PLEKHG6, Pleckstrin homology domain-containing family G member 6 in Homo sapiens

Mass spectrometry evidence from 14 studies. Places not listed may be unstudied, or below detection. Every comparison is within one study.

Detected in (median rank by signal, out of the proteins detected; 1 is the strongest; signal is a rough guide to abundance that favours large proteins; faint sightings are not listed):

KM12 cells	#4000 of 6700 (1 study)
jejunal enterocytes	#4000 of 6200 (1 study)
jejunal mucosa	#4100 of 6400 (1 study)
BT-20 cells	#5200 of 8100 (1 study)

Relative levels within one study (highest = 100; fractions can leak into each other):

HCC70 cells 100, MCF7 cells 97, HCC1187 cells 89, HCC1937 cells 76, down to HCC1954 cells 38
HCC1419 cells 100, SUM149PT cells 70, BT-20 cells 53, MCF7 cells 51, down to CAL-51 cells 28

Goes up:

day 17 of differentiation vs day 0 — human induced pluripotent stem cells differentiated into keratinocytes in culture — 3.9x (n=5)
day 11 of differentiation vs day 0 iPSCs — human Ff-I01 iPSCs differentiated into hepatocyte-like cells in 2D culture — 4x (n=3)
day 13 of differentiation vs day 0 iPSCs — human Ff-I01 iPSCs differentiated into hepatocyte-like cells in 2D culture — 5.3x (n=3)
day 17 of differentiation vs day 0 iPSCs — human Ff-I01 iPSCs differentiated into hepatocyte-like cells in 2D culture — 19x (n=2)
day 21 of differentiation vs day 0 iPSCs — human Ff-I01 iPSCs differentiated into hepatocyte-like cells in 2D culture — 12x (n=3)
basal-out suspension culture vs Matrigel culture, both in differentiation medium for 6 days — human jejunal enteroids derived from adult stem cells — 3.8x (n=4)
apical-out suspension culture vs Matrigel culture, both in differentiation medium for 6 days — human jejunal enteroids derived from adult stem cells — 3.6x (n=4)
500 nM brequinar (7 days) vs DMSO — human PaTu-8902 pancreatic cancer cells — 1.4x (n=3)
acidic pH 6.4 vs pH 7.4, both in hypoxia — human SW1222 colorectal cancer cells — 1.9x (n=3)

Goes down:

auxin-induced UPF1 depletion (18 h) vs DMSO — human HCT116 cells with auxin-inducible degron-tagged UPF1 — 1.8x (n=5)
auxin-induced UPF1 depletion (24 h) vs DMSO — human HCT116 cells with auxin-inducible degron-tagged UPF1 — 1.6x (n=4)
PHD2 and GSTP1 double knockout vs control — human HT29 colorectal cancer cells — 2x (n=3)
passage 0 vs day 17 of differentiation — human induced pluripotent stem cells differentiated into keratinocytes in culture — 1.7x (n=5)

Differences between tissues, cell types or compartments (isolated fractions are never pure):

nucleus vs cytosol — human neural stem cells — 1.7x higher (n=4)

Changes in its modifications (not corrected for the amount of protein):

S622 phosphorylation (Q3KR16): 4 days vs 0 min of differentiation — human pluripotent stem cells differentiating into cerebral organoids — 3.8x lower (n=4)
S622 phosphorylation (Q3KR16): 8 days vs 0 min of differentiation — human pluripotent stem cells differentiating into cerebral organoids — 4.2x lower (n=4)
S645 phosphorylation (Q3KR16): Salmonella infection for 2 h vs 30 min — human HCT116 cells — 1.5x lower (n=3)
S645 phosphorylation (Q3KR16): lapatinib (24 h) vs DMSO — human OE19 oesophageal adenocarcinoma cells — 3.5x lower (n=3)